Title: Dual specificity protein kinase CLK3 (Clk3) in Mus musculus [O35492]

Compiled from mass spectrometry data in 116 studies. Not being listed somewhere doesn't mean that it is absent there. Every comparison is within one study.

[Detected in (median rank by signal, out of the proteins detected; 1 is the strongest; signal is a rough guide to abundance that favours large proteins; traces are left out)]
- immortalized macrophages	rank 280 of 4900 (1 study)
- Hoxb8 progenitor cells	rank 730 of 4800 (1 study)
- Hoxb8-derived neutrophils	rank 740 of 3900 (1 study)
- lineage-negative bone marrow cells	rank 1600 of 4000 (1 study)
- naive CD4+ T cells	rank 1700 of 4200 (2 studies, 1500 to 2000)
- activated CD4+ T cells	rank 2000 of 4600 (2 studies, 1700 to 2200)
- activated T cells	rank 1500 of 2300 (1 study)
- N9 microglia	rank 2500 of 6300 (1 study)
- Th2 cells	rank 2700 of 7200 (2 studies, 2400 to 2900)
- thymus	rank 2800 of 7900 (2 studies, 2700 to 3000)
- spinal cord macrophages	rank 3000 of 8400 (1 study)
- lymph node T cells	rank 2800 of 7000 (1 study)
- Th17 cells	rank 2600 of 6000 (1 study)
- NSC-34 cells	rank 2900 of 6300 (1 study)
- Paneth cells	rank 2500 of 4600 (1 study)
- T cells	rank 3100 of 7400 (1 study)
- CD4+ T cells	rank 3100 of 7100 (7 studies, 2100 to 3800)
- primary neurons	rank 3600 of 9200 (1 study)
- CD8+ T cells	rank 3100 of 6800 (9 studies, middle half 2100 to 4000)
- Ba/F3 cells	rank 2800 of 5300 (2 studies, 2500 to 3200)
- Paneth cells (Mus musculus with Salmonella enterica)	rank 2600 of 4600 (1 study)
- bone marrow inflammatory monocytes	rank 3200 of 6700 (1 study)
- AML cells	rank 3200 of 5600 (1 study)
- spermatocytes	rank 3500 of 7000 (1 study)
- cytotoxic T cells	rank 3400 of 6600 (5 studies, 3000 to 4200)
- spinal cord stem cell cultures	rank 3000 of 4900 (1 study)
- activated B cells	rank 3800 of 7800 (2 studies, 3600 to 4100)
- hematopoietic progenitor cells	rank 3500 of 6600 (1 study)
- bone marrow pro/pre-B cells	rank 2800 of 4200 (1 study)
- B cells	rank 3600 of 6800 (2 studies, 3000 to 4100)
- testis	rank 4000 of 8400 (3 studies, 3400 to 6700)
- neocortex	rank 3200 of 5100 (1 study)
- immortalized bone marrow-derived macrophages	rank 3300 of 5700 (2 studies, 2400 to 4200)
- glomeruli	rank 4500 of 9700 (1 study)
- spleen	rank 4200 of 8300 (3 studies, 3700 to 5700)
- B16-F10 cells	rank 4000 of 7400 (1 study)
- BMA3.1A7 cells	rank 3500 of 5500 (1 study)
- activated splenocytes	rank 3400 of 5000 (1 study)
- cortical astrocytes	rank 3900 of 6500 (1 study)
- colon epithelial cells	rank 4200 of 7700 (1 study)
- J774A.1 cells	rank 3700 of 5900 (1 study)
- RAW264.7 cells	rank 3500 of 5300 (3 studies, 1600 to 3500)
- spermatogonia	rank 4100 of 7300 (1 study)
- cortical neurons	rank 3600 of 5400 (1 study)
- intestinal epithelial cells	rank 4200 of 7300 (1 study)
- MutuDC cells	rank 4000 of 6400 (1 study)
- C2C12 cells	rank 4200 of 7200 (1 study)
- hepatoma cells	rank 4700 of 8600 (1 study)
- embryonic stem cells	rank 4100 of 6600 (10 studies, middle half 3400 to 4400)
- blood progenitor cells	rank 4600 of 8300 (1 study)
- bone marrow-derived macrophages	rank 4600 of 8000 (2 studies, 4200 to 4900)
- anterior presomitic mesoderm	rank 4400 of 7500 (1 study)
- mIMCD3 cells	rank 3800 of 5400 (1 study)
- round spermatids	rank 4300 of 7000 (1 study)
- posterior presomitic mesoderm	rank 4500 of 7400 (1 study)
- embryonic fibroblasts	rank 4700 of 8000 (6 studies, 3300 to 5900)
- NIH-3T3 cells	rank 4300 of 6800 (1 study)
- retina	rank 4500 of 7300 (1 study)
- liver	rank 4200 of 6400 (3 studies, 540 to 5400)
- lung fibroblasts	rank 4500 of 7100 (1 study)
- somites	rank 4600 of 7500 (1 study)
- MIN6 cells	rank 4900 of 8300 (1 study)
- γδT17 cells	rank 4200 of 6100 (1 study)
- hippocampus	rank 5000 of 8400 (1 study)
- fibroblasts	rank 4900 of 7900 (1 study)
- muscle stem cells	rank 4600 of 6900 (1 study)
- IMG microglial cells	rank 4900 of 7700 (2 studies, 4500 to 5300)
- ML-1 cells	rank 4800 of 7000 (1 study)
- embryo head	rank 5000 of 7400 (1 study)
- lung	rank 6400 of 9700 (1 study)

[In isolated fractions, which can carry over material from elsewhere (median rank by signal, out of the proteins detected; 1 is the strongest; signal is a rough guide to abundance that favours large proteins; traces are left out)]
- embryonic stem cells, chromatin	rank 760 of 6100 (2 studies, 410 to 1100)
- bone marrow, cytoplasm	rank 2200 of 8000 (1 study)

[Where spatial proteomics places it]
- nucleus	liver

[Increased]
- TLR9 ligand added vs none, in wild-type B cells stimulated with anti-IgM and anti-CD40 — splenic CD23+ B cells from mice, purified and stimulated in vitro — 1.4x (n=4)
- TLR9 ligand added vs none, in Rock1 knockout B cells stimulated with anti-IgM and anti-CD40 — splenic CD23+ B cells from mice, purified and stimulated in vitro — 1.3x (n=4)
- anti-IgM + anti-CD40 + IL-4 (40 h) vs naive — B cells purified from lymph nodes of adult C57BL/6 mice — 1.7x (n=3)
- CYLD-deficient vs wild-type, day 4 of reprogramming — mouse embryonic fibroblasts and early iPSC colonies during reprogramming with Yamanaka factors — 1.7x (n=3)
- Clpp knockout plus Lonp1 knockdown vs control — immortalized mouse embryonic fibroblasts — quantified only in CLPP KO + LONP1 KD (n=3)
- 96 h vs 0 h — mouse embryonic stem cell-derived gastruloids — 1.8x (n=3)
- 120 h vs 0 h — mouse embryonic stem cell-derived gastruloids — 2x (n=3)
- Foxn1 overexpression vs GFP control, both in normoxia — cultured mouse keratinocytes co-cultured with dermal fibroblasts — 1.9x
- Foxn1 overexpression vs GFP control, both in hypoxia — cultured mouse keratinocytes co-cultured with dermal fibroblasts — 3.1x
- Neisseria OMVs (50 µg/mL, 24 h) vs PBS — mouse macrophages in culture — 1.8x (n=3)
- CpG vs mock — MutuDC dendritic cell line from mouse — 1.7x (n=3)
- cerulein-induced acute pancreatitis vs sham — pancreas of mice — 1.6x (n=6)
- round spermatids vs late diplotene spermatocytes — sorted male germ cells from mouse testis — 2x (n=3)

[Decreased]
- activated vs naive — primary B cells from mouse lymph nodes — 1.9x (n=3)
- anti-CD40 (40 h) vs naive — B cells purified from lymph nodes of adult C57BL/6 mice — 2.1x (n=3)
- Compound 27 Elovl1 inhibitor (5 days) vs vehicle — cytoplasmic fraction of bone marrow cells from INR leukemic mice co-cultured with bone marrow endothelial cells — 1.5x (n=3)
- PD184352 (2 uM) vs no inhibitor, both GP33-stimulated for 24 h — CD8 T cells sorted from lymph nodes of P14 TCR-transgenic mice after in vitro peptide stimulation — 2.1x (n=3)
- Elp3 knockout vs control, both DMSO — mouse EPP2 pancreatic cancer cells with doxycycline-induced Cas9 — 1.7x (n=5)
- Ctu1 knockout vs control, both with 50 nM rapamycin — mouse EPP2 pancreatic cancer cells with doxycycline-induced Cas9 — 1.6x (n=5)
- Elp3 knockout vs control, both with 50 nM rapamycin — mouse EPP2 pancreatic cancer cells with doxycycline-induced Cas9 — 1.6x (n=5)
- 50 nM rapamycin (40 h) vs DMSO in Ctu1 knockout cells — mouse EPP2 pancreatic cancer cells with doxycycline-induced Cas9 — 1.6x (n=5)
- 48 h vs 0 h — mouse embryonic stem cell-derived gastruloids — 2.4x (n=3)
- ethanol vs untreated, in wild-type cells — mouse kidney medullary (KM) cells — quantified only in WT untreated (n=3)
- ethanol vs untreated, in Bbs4 knockout cells — mouse kidney medullary (KM) cells — quantified only in Bbs4 KO untreated (n=3)
- cold (5 °C) vs thermoneutral (30 °C), 3 weeks — liver of male C57BL/6J mice — 1.6x (n=8)
- zygotene vs leptotene spermatocytes — sorted male germ cells from mouse testis — 1.6x (n=3)

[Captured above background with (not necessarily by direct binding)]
- BMAL1 pull-down vs IgG control, ZT7 — chromatin immunoprecipitates from formaldehyde-crosslinked liver of C57BL/6N mice — quantified only in BMAL1 ZT7 (n=4)

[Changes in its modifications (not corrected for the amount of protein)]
- S135 phosphorylation (O35492): day 3 vs day 1 after plating, Erk1 R84H — mouse NIH3T3 cell clones stably expressing human Erk1 — 2.3x higher (n=3)
- S49 phosphorylation (O35492): EPO vs untreated, wild-type JAK2 — mouse Ba/F3 pro-B cells expressing JAK2 — 2.9x higher (n=4)